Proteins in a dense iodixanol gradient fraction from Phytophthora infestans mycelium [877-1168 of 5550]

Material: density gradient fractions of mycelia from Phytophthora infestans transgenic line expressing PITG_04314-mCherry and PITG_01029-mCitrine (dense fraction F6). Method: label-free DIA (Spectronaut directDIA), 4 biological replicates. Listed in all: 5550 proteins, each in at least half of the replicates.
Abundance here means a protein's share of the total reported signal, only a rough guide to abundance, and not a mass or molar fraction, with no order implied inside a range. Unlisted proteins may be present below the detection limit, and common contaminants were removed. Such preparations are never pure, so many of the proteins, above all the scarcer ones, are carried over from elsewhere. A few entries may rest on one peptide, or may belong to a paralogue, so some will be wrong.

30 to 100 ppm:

| gene name | accession | protein |
| --- | --- | --- |
| PITG_00034 | transcript=PITG_00034-t26_1 | aldehyde dehydrogenase, putative |
| PITG_00035 | transcript=PITG_00035-t26_1 | 60S ribosomal export protein NMD3, putative |
| PITG_00036 | transcript=PITG_00036-t26_1 | U3 small nucleolar RNA-associated protein 6 |
| PITG_00177 | transcript=PITG_00177-t26_1 | allantoicase |
| PITG_00279 | transcript=PITG_00279-t26_1 | ubiquitin carboxyl-terminal hydrolase, putative |
| PITG_00295 | transcript=PITG_00295-t26_1 | conserved hypothetical protein |
| PITG_00396 | transcript=PITG_00396-t26_1 | aspartyl protease family A01B, putative |
| PITG_00448 | transcript=PITG_00448-t26_1 | tRNA (cytosine-5-)-methyltransferase NSUN2, putative |
| PITG_00451 | transcript=PITG_00451-t26_1 | 2-oxoisovalerate dehydrogenase subunit beta, mitochondrial precursor |
| PITG_00488 | transcript=PITG_00488-t26_1 | conserved hypothetical protein |
| PITG_00490 | transcript=PITG_00490-t26_1 | protein phosphatase 2C, putative |
| PITG_00553 | transcript=PITG_00553-t26_1 | 2-oxoglutarate dehydrogenase E1 component, putative |
| PITG_00622 | transcript=PITG_00622-t26_1 | vacuolar protein sorting-associated protein 18 |
| PITG_00662 | transcript=PITG_00662-t26_1 | conserved hypothetical protein |
| PITG_00693 | transcript=PITG_00693-t26_1 | plasma membrane H+-ATPase, putative |
| PITG_00748 | transcript=PITG_00748-t26_1 | conserved hypothetical protein |
| PITG_00764 | transcript=PITG_00764-t26_1 | V-type proton ATPase subunit H, putative |
| PITG_00923 | transcript=PITG_00923-t26_1 | phospholipase D, Pi-PLD-like-3 |
| PITG_00986 | transcript=PITG_00986-t26_1 | peroxiredoxin-4 |
| PITG_01019 | transcript=PITG_01019-t26_1 | U3 small nucleolar RNA-associated protein, putative |
| PITG_01030 | transcript=PITG_01030-t26_1 | SWI4 1, Peter Pan-like protein suppressor |
| PITG_01087 | transcript=PITG_01087-t26_1 | cell division protease ftsH |
| PITG_01171 | transcript=PITG_01171-t26_1 | signal recognition particle, putative |
| PITG_01207 | transcript=PITG_01207-t26_1 | ribosome biogenesis protein NSA2 |
| PITG_01246 | transcript=PITG_01246-t26_1 | conserved hypothetical protein |
| PITG_01253 | transcript=PITG_01253-t26_1 | aldehyde dehydrogenase, mitochondrial precursor |
| PITG_01271 | transcript=PITG_01271-t26_1 | protein kinase, putative |
| PITG_01300 | transcript=PITG_01300-t26_1 | DNA topoisomerase 2 DNA gyrase B |
| PITG_01322 | transcript=PITG_01322-t26_1 | myosin-like protein |
| PITG_01337 | transcript=PITG_01337-t26_1 | conserved hypothetical protein |
| PITG_01354 | transcript=PITG_01354-t26_1 | conserved hypothetical protein |
| PITG_01358 | transcript=PITG_01358-t26_1 | conserved hypothetical protein |
| PITG_01400 | transcript=PITG_01400-t26_1 | Argonaute3 (AGO3) |
| PITG_01453 | transcript=PITG_01453-t26_1 | ubiquitin-specific protease, putative |
| PITG_01511 | transcript=PITG_01511-t26_1 | conserved hypothetical protein |
| PITG_01528 | transcript=PITG_01528-t26_1 | cell division cycle 5-related protein, putative |
| PITG_01604 | transcript=PITG_01604-t26_1 | serine palmitoyltransferase, putative |
| PITG_01606 | transcript=PITG_01606-t26_1 | conserved hypothetical protein |
| PITG_01718 | transcript=PITG_01718-t26_1 | cryptochrome, putative |
| PITG_01769 | transcript=PITG_01769-t26_1 | chorismate synthase |
| PITG_01823 | transcript=PITG_01823-t26_1 | conserved hypothetical protein |
| PITG_01945 | transcript=PITG_01945-t26_1 | conserved hypothetical protein |
| PITG_02016 | transcript=PITG_02016-t26_1 | integrator complex subunit, putative |
| PITG_02054 | transcript=PITG_02054-t26_1 | DNA primase small subunit, putative |
| PITG_02055 | transcript=PITG_02055-t26_1 | conserved hypothetical protein |
| PITG_02192 | transcript=PITG_02192-t26_1 | glutathione peroxidase 2 |
| PITG_02198 | transcript=PITG_02198-t26_1 | homoserine kinase, putative |
| PITG_02239 | transcript=PITG_02239-t26_1 | ATP-dependent hsl protease ATP-binding subunit hslU |
| PITG_02244 | transcript=PITG_02244-t26_1 | conserved hypothetical protein |
| PITG_02327 | transcript=PITG_02327-t26_1 | conserved hypothetical protein |
| PITG_02401 | transcript=PITG_02401-t26_1 | phosphatidylinositol-3,4,5-trisphosphate 3-phosphatase, putative |
| PITG_02450 | transcript=PITG_02450-t26_1 | ribosomal RNA assembly protein mis3 |
| PITG_02493 | transcript=PITG_02493-t26_1 | eukaryotic translation initiation factor 1b, putative |
| PITG_02546 | transcript=PITG_02546-t26_1 | ubiquitin carboxyl-terminal hydrolase, putative |
| PITG_02593 | transcript=PITG_02593-t26_1 | U3 small nucleolar ribonucleoprotein, putative |
| PITG_02629 | transcript=PITG_02629-t26_1 | nucleolin, putative |
| PITG_02672 | transcript=PITG_02672-t26_1 | ATP-dependent protease hslV |
| PITG_02687 | transcript=PITG_02687-t26_1 | conserved hypothetical protein |
| PITG_02732 | transcript=PITG_02732-t26_1 | conserved hypothetical protein |
| PITG_02744 | transcript=PITG_02744-t26_1 | conserved hypothetical protein |
| PITG_02867 | transcript=PITG_02867-t26_1 | ubiquitin conjugation factor E4, putative |
| PITG_03028 | transcript=PITG_03028-t26_1 | pre-mRNA-splicing factor SF2 |
| PITG_03039 | transcript=PITG_03039-t26_1 | conserved hypothetical protein |
| PITG_03101 | transcript=PITG_03101-t26_1 | conserved hypothetical protein |
| PITG_03117 | transcript=PITG_03117-t26_1 | U4/U6 small nuclear ribonucleoprotein Prp3, putative |
| PITG_03143 | transcript=PITG_03143-t26_1 | indigoidine synthase A family protein, putative |
| PITG_03246 | transcript=PITG_03246-t26_1 | conserved hypothetical protein |
| PITG_03292 | transcript=PITG_03292-t26_1 |  |
| PITG_03304 | transcript=PITG_03304-t26_1 | DEAD/DEAH box RNA helicase, putative |
| PITG_03335 | transcript=PITG_03335-t26_1 | callose synthase, putative |
| PITG_03392 | transcript=PITG_03392-t26_1 | Rab1 family GTPase (PiYpt1) |
| PITG_03401 | transcript=PITG_03401-t26_1 | chromodomain-helicase-DNA-binding protein, putative |
| PITG_03483 | transcript=PITG_03483-t26_1 | splicing factor U2af large subunit, putative |
| PITG_03571 | transcript=PITG_03571-t26_1 | phosphatidylinositol kinase (PIK-L3) |
| PITG_03597 | transcript=PITG_03597-t26_1 | alanyl-tRNA synthetase domain-containing protein 1, putative |
| PITG_03599 | transcript=PITG_03599-t26_1 | alanine aminotransferase 2 |
| PITG_03608 | transcript=PITG_03608-t26_1 | serine/threonine-protein phosphatase 5 |
| PITG_03624 | transcript=PITG_03624-t26_1 | flap endonuclease 1 |
| PITG_03685 | transcript=PITG_03685-t26_1 | 2-amino-3-ketobutyrate coenzyme A ligase, mitochondrial precursor |
| PITG_03710 | transcript=PITG_03710-t26_1 | strumpellin, putative |
| PITG_03744 | transcript=PITG_03744-t26_1 | conserved hypothetical protein |
| PITG_03767 | transcript=PITG_03767-t26_1 | conserved hypothetical protein |
| PITG_03799 | transcript=PITG_03799-t26_1 | eukaryotic initiation factor 4E, putative |
| PITG_03818 | transcript=PITG_03818-t26_1 | U3 small nucleolar RNA-associated protein, putative |
| PITG_03828 | transcript=PITG_03828-t26_1 | conserved hypothetical protein |
| PITG_03903 | transcript=PITG_03903-t26_1 | conserved hypothetical protein |
| PITG_03924 | transcript=PITG_03924-t26_1 | alcohol dehydrogenase, putative |
| PITG_03955 | transcript=PITG_03955-t26_1 | U3 small nucleolar RNA-associated protein, putative |
| PITG_03999 | transcript=PITG_03999-t26_1 | eukaryotic initiation factor 4E, putative |
| PITG_04115 | transcript=PITG_04115-t26_1 | conserved hypothetical protein |
| PITG_04283 | transcript=PITG_04283-t26_1 | conserved hypothetical protein |
| PITG_04376 | transcript=PITG_04376-t26_1 | conserved hypothetical protein |
| PITG_04382 | transcript=PITG_04382-t26_1 | 50S ribosomal protein L27 |
| PITG_04499 | transcript=PITG_04499-t26_1 | histone deacetylase, putative |
| PITG_04500 | transcript=PITG_04500-t26_1 | nucleosome assembly protein 1 |
| PITG_04508 | transcript=PITG_04508-t26_1 | conserved hypothetical protein |
| PITG_04529 | transcript=PITG_04529-t26_1 | formin-homology 2 domain-containing protein |
| PITG_04538 | transcript=PITG_04538-t26_1 | splicing factor 3 subunit, putative |
| PITG_04547 | transcript=PITG_04547-t26_1 | conserved hypothetical protein |
| PITG_04553 | transcript=PITG_04553-t26_1 | conserved hypothetical protein |
| PITG_04608 | transcript=PITG_04608-t26_1 | conserved hypothetical protein |
| PITG_04661 | transcript=PITG_04661-t26_1 | L-aminoadipate-semialdehyde dehydrogenase large subunit, putative |
| PITG_04704 | transcript=PITG_04704-t26_1 | conserved hypothetical protein |
| PITG_04718 | transcript=PITG_04718-t26_1 | protein pelota |
| PITG_04722 | transcript=PITG_04722-t26_1 | notchless family protein |
| PITG_04889 | transcript=PITG_04889-t26_1 | conserved hypothetical protein |
| PITG_05006 | transcript=PITG_05006-t26_1 | U1 small nuclear ribonucleoprotein A |
| PITG_05141 | transcript=PITG_05141-t26_1 | actin-like protein |
| PITG_05289 | transcript=PITG_05289-t26_1 | conserved hypothetical protein |
| PITG_05326 | transcript=PITG_05326-t26_1 | Poly(A) polymerase, putative |
| PITG_05354 | transcript=PITG_05354-t26_1 | asparaginyl-tRNA synthetase |
| PITG_05373 | transcript=PITG_05373-t26_1 | alcohol dehydrogenase class-3, putative |
| PITG_05485 | transcript=PITG_05485-t26_1 | peroxisomal acyl-coenzyme A oxidase, putative |
| PITG_05539 | transcript=PITG_05539-t26_1 | carbon-nitrogen hydrolase, putative |
| PITG_05583 | transcript=PITG_05583-t26_1 | glutathione S-transferase, putative |
| PITG_05585 | transcript=PITG_05585-t26_1 | DNA polymerase subunit alpha B, putative |
| PITG_05630 | transcript=PITG_05630-t26_1 | U3 small nucleolar ribonucleoprotein protein IMP4 |
| PITG_05664 | transcript=PITG_05664-t26_1 | choline/Carnitine O-acyltransferase, putative |
| PITG_05669 | transcript=PITG_05669-t26_1 | conserved hypothetical protein |
| PITG_05686 | transcript=PITG_05686-t26_1 | conserved hypothetical protein |
| PITG_05778 | transcript=PITG_05778-t26_1 | conserved hypothetical protein |
| PITG_05854 | transcript=PITG_05854-t26_1 | conserved hypothetical protein |
| PITG_05935 | transcript=PITG_05935-t26_1 | DEAD/DEAH box RNA helicase, putative |
| PITG_05987 | transcript=PITG_05987-t26_1 | ATP-binding Cassette (ABC) superfamily |
| PITG_06021 | transcript=PITG_06021-t26_1 | glucokinase, putative |
| PITG_06131 | transcript=PITG_06131-t26_1 | conserved hypothetical protein |
| PITG_06171 | transcript=PITG_06171-t26_1 | splicing factor 3B subunit 1 |
| PITG_06410 | transcript=PITG_06410-t26_1 | conserved hypothetical protein |
| PITG_06430 | transcript=PITG_06430-t26_1 | conserved hypothetical protein |
| PITG_06596 | transcript=PITG_06596-t26_1 | conserved hypothetical protein |
| PITG_06657 | transcript=PITG_06657-t26_1 | thioredoxin-like protein |
| PITG_06667 | transcript=PITG_06667-t26_1 | U3 small nucleolar RNA-associated protein, putative |
| PITG_06819 | transcript=PITG_06819-t26_1 | transcription elongation factor, putative |
| PITG_06832 | transcript=PITG_06832-t26_1 | ubiquitin-specific protease, putative |
| PITG_06907 | transcript=PITG_06907-t26_1 | regulator of chromosome condensation (RCC1)-like protein |
| PITG_07028 | transcript=PITG_07028-t26_1 | peptidyl-prolyl cis-trans isomerase, putative |
| PITG_07139 | transcript=PITG_07139-t26_1 | conserved hypothetical protein |
| PITG_07311 | transcript=PITG_07311-t26_1 | DEAD/DEAH box RNA helicase, putative |
| PITG_07744 | transcript=PITG_07744-t26_1 | DEAD/DEAH box RNA helicase, putative |
| PITG_07778 | transcript=PITG_07778-t26_1 | conserved hypothetical protein |
| PITG_07860 | transcript=PITG_07860-t26_1 | NADH ubiquinone oxidoreductase subunit, putative |
| PITG_07880 | transcript=PITG_07880-t26_1 | betaine aldehyde dehydrogenase |
| PITG_07972 | transcript=PITG_07972-t26_1 | conserved hypothetical protein |
| PITG_08023 | transcript=PITG_08023-t26_1 | HECT E3 ubiquitin ligase, putative |
| PITG_08031 | transcript=PITG_08031-t26_1 | conserved hypothetical protein |
| PITG_08045 | transcript=PITG_08045-t26_1 | dimethyladenosine transferase |
| PITG_08306 | transcript=PITG_08306-t26_1 | myosin-like protein |
| PITG_08332 | transcript=PITG_08332-t26_1 | conserved hypothetical protein |
| PITG_08392 | transcript=PITG_08392-t26_1 | FACT complex subunit SPT16, putative |
| PITG_08394 | transcript=PITG_08394-t26_1 | conserved hypothetical protein |
| PITG_08462 | transcript=PITG_08462-t26_1 | actin-related protein 2/3 complex subunit 3, putative |
| PITG_08565 | transcript=PITG_08565-t26_1 | conserved hypothetical protein |
| PITG_08657 | transcript=PITG_08657-t26_1 | conserved hypothetical protein |
| PITG_08804 | transcript=PITG_08804-t26_1 | metalloprotease family M01, putative |
| PITG_08834 | transcript=PITG_08834-t26_1 | ribosomal protein L37e, putative |
| PITG_09304 | transcript=PITG_09304-t26_1 | conserved hypothetical protein |
| PITG_09349 | transcript=PITG_09349-t26_1 | translation elongation factor 1-alpha, putative |
| PITG_09389 | transcript=PITG_09389-t26_1 | trehalose-phosphatase, putative |
| PITG_09414 | transcript=PITG_09414-t26_1 | conserved hypothetical protein |
| PITG_09443 | transcript=PITG_09443-t26_1 | prefoldin subunit 2, putative |
| PITG_09451 | transcript=PITG_09451-t26_1 | conserved hypothetical protein |
| PITG_09525 | transcript=PITG_09525-t26_1 | ribosomal protein L23, putative |
| PITG_09576 | transcript=PITG_09576-t26_1 | orotidine 5'-phosphate decarboxylase, putative |
| PITG_09769 | transcript=PITG_09769-t26_1 | hypothetical protein |
| PITG_09951 | transcript=PITG_09951-t26_1 | dicer-like, putative |
| PITG_09965 | transcript=PITG_09965-t26_1 | protein transport Sec23/Sec24-like protein |
| PITG_10117 | transcript=PITG_10117-t26_1 | ATP-binding Cassette (ABC) superfamily |
| PITG_10142 | transcript=PITG_10142-t26_1 | conserved hypothetical protein |
| PITG_10147 | transcript=PITG_10147-t26_1 | cell division protease ftsH |
| PITG_10160 | transcript=PITG_10160-t26_1 | NADPH-cytochrome P450 reductase, putative |
| PITG_10203 | transcript=PITG_10203-t26_1 | conserved hypothetical protein |
| PITG_10335 | transcript=PITG_10335-t26_1 | carnitine O-palmitoyltransferase 2, putative |
| PITG_10343 | transcript=PITG_10343-t26_1 | conserved hypothetical protein |
| PITG_10437 | transcript=PITG_10437-t26_1 | acyl-CoA dehydrogenase/oxidase |
| PITG_10455 | transcript=PITG_10455-t26_1 | conserved hypothetical protein |
| PITG_10777 | transcript=PITG_10777-t26_1 | imidazoleglycerol-phosphate dehydratase |
| PITG_10801 | transcript=PITG_10801-t26_1 | sister chromatid cohesion protein PDS5 |
| PITG_10858 | transcript=PITG_10858-t26_1 | glycine cleavage system H protein, mitochondrial precursor |
| PITG_10951 | transcript=PITG_10951-t26_1 | succinate dehydrogenase iron-sulfur protein, mitochondrial precursor |
| PITG_10973 | transcript=PITG_10973-t26_1 | conserved hypothetical protein |
| PITG_11036 | transcript=PITG_11036-t26_1 | NADH dehydrogenase |
| PITG_11057 | transcript=PITG_11057-t26_1 | conserved hypothetical protein |
| PITG_11075 | transcript=PITG_11075-t26_1 | conserved hypothetical protein |
| PITG_11124 | transcript=PITG_11124-t26_1 | nucleolar complex protein 4 |
| PITG_11138 | transcript=PITG_11138-t26_1 | fumarate reductase flavoprotein subunit, putative |
| PITG_11158 | transcript=PITG_11158-t26_1 | pre-mRNA-splicing factor SYF1-like protein |
| PITG_11161 | transcript=PITG_11161-t26_1 | 2-oxoisovalerate dehydrogenase alpha subunit, mitochondrial precursor |
| PITG_11719 | transcript=PITG_11719-t26_1 | 4-hydroxyphenylpyruvate dioxygenase |
| PITG_11796 | transcript=PITG_11796-t26_1 | digestive organ expansion factor |
| PITG_11887 | transcript=PITG_11887-t26_1 | conserved hypothetical protein |
| PITG_11964 | transcript=PITG_11964-t26_1 | conserved hypothetical protein |
| PITG_11996 | transcript=PITG_11996-t26_1 | conserved hypothetical protein |
| PITG_12072 | transcript=PITG_12072-t26_1 | CRN domain-containing protein-containing protein |
| PITG_12157 | transcript=PITG_12157-t26_1 | conserved hypothetical protein |
| PITG_12165 | transcript=PITG_12165-t26_1 | DEAD/DEAH box RNA helicase, putative |
| PITG_12191 | transcript=PITG_12191-t26_1 | conserved hypothetical protein |
| PITG_12211 | transcript=PITG_12211-t26_1 | methionine aminopeptidase, putative |
| PITG_12226 | transcript=PITG_12226-t26_1 | Phosphatidylinositol kinase (PIK-L2) |
| PITG_12285 | transcript=PITG_12285-t26_1 | polypyrimidine tract-binding protein, putative |
| PITG_12327 | transcript=PITG_12327-t26_1 | conserved hypothetical protein |
| PITG_12514 | transcript=PITG_12514-t26_1 | bifunctional aspartokinase/homoserine dehydrogenase, putative |
| PITG_12528 | transcript=PITG_12528-t26_1 | conserved hypothetical protein |
| PITG_12626 | transcript=PITG_12626-t26_1 | Crinkler (CRN) family protein |
| PITG_12839 | transcript=PITG_12839-t26_1 | conserved hypothetical protein |
| PITG_12931 | transcript=PITG_12931-t26_1 | conserved hypothetical protein |
| PITG_13007 | transcript=PITG_13007-t26_1 | conserved hypothetical protein |
| PITG_13016 | transcript=PITG_13016-t26_1 | pescadillo-like protein |
| PITG_13103 | transcript=PITG_13103-t26_1 | fimbrin-like protein |
| PITG_13139 | transcript=PITG_13139-t26_1 | threonine synthase |
| PITG_13245 | transcript=PITG_13245-t26_1 | glycerophosphodiesterase, putative |
| PITG_13252 | transcript=PITG_13252-t26_1 | conserved hypothetical protein |
| PITG_13265 | transcript=PITG_13265-t26_1 | adenosine kinase |
| PITG_13319 | transcript=PITG_13319-t26_1 | myosin-like protein |
| PITG_13387 | transcript=PITG_13387-t26_1 | conserved hypothetical protein |
| PITG_13431 | transcript=PITG_13431-t26_1 | WD domain-containing protein, putative |
| PITG_13459 | transcript=PITG_13459-t26_1 | conserved hypothetical protein |
| PITG_13596 | transcript=PITG_13596-t26_1 | biotin synthase |
| PITG_13683 | transcript=PITG_13683-t26_1 | NADH dehydrogenase flavoprotein 2, mitochondrial precursor |
| PITG_13745 | transcript=PITG_13745-t26_1 | vacuolar protein sorting-associated protein, putative |
| PITG_13803 | transcript=PITG_13803-t26_1 | Hect domain-containing protein, putative |
| PITG_13832 | transcript=PITG_13832-t26_1 | delta-aminolevulinic acid dehydratase, putative |
| PITG_14055 | transcript=PITG_14055-t26_1 | alcohol dehydrogenase, putative |
| PITG_14173 | transcript=PITG_14173-t26_1 | endo-1,3(4)-beta-glucanase, putative |
| PITG_14180 | transcript=PITG_14180-t26_1 | glutamine synthetase |
| PITG_14397 | transcript=PITG_14397-t26_1 | proliferating cell nuclear antigen |
| PITG_14416 | transcript=PITG_14416-t26_1 | conserved hypothetical protein |
| PITG_14485 | transcript=PITG_14485-t26_1 | conserved hypothetical protein |
| PITG_14729 | transcript=PITG_14729-t26_1 | 30S ribosomal protein S16, putative |
| PITG_14747 | transcript=PITG_14747-t26_1 | conserved hypothetical protein |
| PITG_14923 | transcript=PITG_14923-t26_1 | conserved hypothetical protein |
| PITG_15090 | transcript=PITG_15090-t26_1 | 50S ribosomal protein L11 |
| PITG_15242 | transcript=PITG_15242-t26_1 | phosphate acetyltransferase |
| PITG_15243 | transcript=PITG_15243-t26_1 | phosphate acetyltransferase |
| PITG_15250 | transcript=PITG_15250-t26_1 | conserved hypothetical protein |
| PITG_15652 | transcript=PITG_15652-t26_1 | H/ACA ribonucleoprotein complex subunit, putative |
| PITG_15837 | transcript=PITG_15837-t26_1 | chromodomain protein, putative |
| PITG_16041 | transcript=PITG_16041-t26_1 | conserved hypothetical protein |
| PITG_16366 | transcript=PITG_16366-t26_1 | conserved hypothetical protein |
| PITG_16461 | transcript=PITG_16461-t26_1 | protein kinase, putative |
| PITG_16478 | transcript=PITG_16478-t26_1 | acyl-CoA dehydrogenase, putative |
| PITG_16659 | transcript=PITG_16659-t26_1 | DNA-directed RNA polymerase I and III subunit RPAC1, putative |
| PITG_16864 | transcript=PITG_16864-t26_1 | conserved hypothetical protein |
| PITG_17035 | transcript=PITG_17035-t26_1 | conserved hypothetical protein |
| PITG_17084 | transcript=PITG_17084-t26_1 | DEAD/DEAH box RNA helicase, putative |
| PITG_17087 | transcript=PITG_17087-t26_1 | conserved hypothetical protein |
| PITG_17155 | transcript=PITG_17155-t26_1 | RNA 3'-terminal phosphate cyclase, putative |
| PITG_17272 | transcript=PITG_17272-t26_1 | conserved hypothetical protein |
| PITG_17273 | transcript=PITG_17273-t26_1 | conserved hypothetical protein |
| PITG_17287 | transcript=PITG_17287-t26_1 | AP-1 complex subunit beta, putative |
| PITG_17289 | transcript=PITG_17289-t26_1 | deoxyuridine 5'-triphosphate nucleotidohydrolase |
| PITG_17378 | transcript=PITG_17378-t26_1 | 5'-nucleotidase domain-containing protein, putative |
| PITG_17400 | transcript=PITG_17400-t26_1 | conserved hypothetical protein |
| PITG_17522 | transcript=PITG_17522-t26_1 | crinkler (CRN) family protein, putative |
| PITG_17607 | transcript=PITG_17607-t26_1 | elongation factor Ts, putative |
| PITG_17708 | transcript=PITG_17708-t26_1 | conserved hypothetical protein |
| PITG_17730 | transcript=PITG_17730-t26_1 | conserved hypothetical protein |
| PITG_17925 | transcript=PITG_17925-t26_1 | pentafunctional AROM polypeptide, putative |
| PITG_18049 | transcript=PITG_18049-t26_1 | chromosome segregation protein, putative |
| PITG_18089 | transcript=PITG_18089-t26_1 | protein transporter Sec61 subunit alpha, putative |
| PITG_18106 | transcript=PITG_18106-t26_1 | vacuolar protein sorting-associated protein, putative |
| PITG_18187 | transcript=PITG_18187-t26_1 | sulfite reductase |
| PITG_18298 | transcript=PITG_18298-t26_1 | coproporphyrinogen III oxidase |
| PITG_18314 | transcript=PITG_18314-t26_1 | mitochondrial 2-oxoglutarate/malate carrier protein, putative |
| PITG_18441 | transcript=PITG_18441-t26_1 | vacuolar membrane-associated protein, putative |
| PITG_18459 | transcript=PITG_18459-t26_1 | conserved hypothetical protein |
| PITG_18509 | transcript=PITG_18509-t26_1 | exosome complex exonuclease RRP44, putative |
| PITG_18707 | transcript=PITG_18707-t26_1 | glycerol-3-phosphate O-acyltransferase, putative |
| PITG_18735 | transcript=PITG_18735-t26_1 | vacuolar protein sorting-associated protein, putative |
| PITG_18912 | transcript=PITG_18912-t26_1 | nonsense transcript regulator |
| PITG_19234 | transcript=PITG_19234-t26_1 | choline/Carnitine O-acyltransferase, putative |
| PITG_19280 | transcript=PITG_19280-t26_1 | ribosome biogenesis protein RLP24 |
| PITG_19282 | transcript=PITG_19282-t26_1 | conserved hypothetical protein |
| PITG_19531 | transcript=PITG_19531-t26_1 | 50S ribosomal protein L25, putative |
| PITG_19690 | transcript=PITG_19690-t26_1 | conserved hypothetical protein |
| PITG_20103 | transcript=PITG_20103-t26_1 | mitogen-activated protein kinase, putative |
| PITG_20465 | transcript=PITG_20465-t26_1 | fructokinase, putative |
| PITG_20491 | transcript=PITG_20491-t26_1 | fumarylacetoacetase |
| PITG_20585 | transcript=PITG_20585-t26_1 | AhpC/TSA family Redoxin, putative |
| PITG_20717 | transcript=PITG_20717-t26_1 | conserved hypothetical protein |
| PITG_20727 | transcript=PITG_20727-t26_1 | conserved hypothetical protein |
| PITG_20798 | transcript=PITG_20798-t26_1 | ribosomal protein S17, putative |
| PITG_20831 | transcript=PITG_20831-t26_1 | conserved hypothetical protein |
| PITG_20849 | transcript=PITG_20849-t26_1 | alcohol dehydrogenase, putative |
| PITG_20904 | transcript=PITG_20904-t26_1 | small nuclear ribonucleoprotein Sm D1 |
| PITG_21128 | transcript=PITG_21128-t26_1 | succinyl CoA transferase, putative |
| PITG_21620 | transcript=PITG_21620-t26_1 | fumarylacetoacetate (FAA) hydrolase, putative |
| PITG_22434 | transcript=PITG_22434-t26_1 | polyadenylate-binding protein, putative |
| PITG_22685 | transcript=PITG_22685-t26_1 | dihydroxy-acid dehydratase, putative |
| PITG_22928 | transcript=PITG_22928-t26_1 | glutaryl-CoA dehydrogenase, putative |
| PITG_23160 | transcript=PITG_23160-t26_1 | histone deacetylase, putative |
| PITG_23192 | transcript=PITG_23192-t26_1 | small nuclear ribonucleoprotein F, putative |
| transcript=PITG_01029-mCitrine | transcript=PITG_01029-mCitrine |  |